# Caenorhabditis elegans parp-1 Poly [ADP-ribose] polymerase 1

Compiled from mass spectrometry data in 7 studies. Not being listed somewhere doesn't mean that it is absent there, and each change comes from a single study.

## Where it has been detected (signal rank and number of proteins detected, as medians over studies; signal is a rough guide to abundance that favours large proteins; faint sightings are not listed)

- whole organism — rank 3000 of 5200 (2 studies, 2700 to 3400)
- whole animal — rank 3400 of 6000 (1 study)

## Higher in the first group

- whole L1 larvae of Caenorhabditis elegans; lin-52(n771) mutant vs wild type, both mock-treated: 3x (n=5)
- whole L1 larvae of Caenorhabditis elegans; lin-52(n771) mutant vs wild type, both UV-B irradiated (60 mJ/cm2, 6 h): 3.7x (n=5)
- whole Caenorhabditis elegans worms; ufd-3 mutant vs wild type: 1.8x (n=3)
- whole adult Caenorhabditis elegans worms fed E. coli HT115; adult day 12 vs adult day 2, both control RNAi: 1.7x (n=5)
- 1-day-old adult Caenorhabditis elegans sek-1 mutant worms; cisplatin (300 ug/ml, 6 h) vs untreated, in sek-1 mutants: 1.5x (n=4)

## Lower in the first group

- whole L1 larvae of Caenorhabditis elegans (wild type N2); UV-B (60 mJ/cm2, 6 h) vs mock treatment: 3.1x (n=5)
- whole L1 larvae of Caenorhabditis elegans lin-52(n771) mutants; UV-B (60 mJ/cm2, 6 h) vs mock treatment: 3.5x (n=5)
- whole adult Caenorhabditis elegans worms fed E. coli HT115; tif-1A RNAi vs control RNAi at adult day 12: 1.7x (n=5)

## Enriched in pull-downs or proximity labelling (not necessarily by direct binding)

- biotinylated DNA pull-downs from nuclear-enriched extracts of gravid adult Caenorhabditis elegans; telomeric DNA (TTAGGC)n pull-down vs control DNA (AGGTCA)n pull-down: 2.6x (n=8, technical repeats)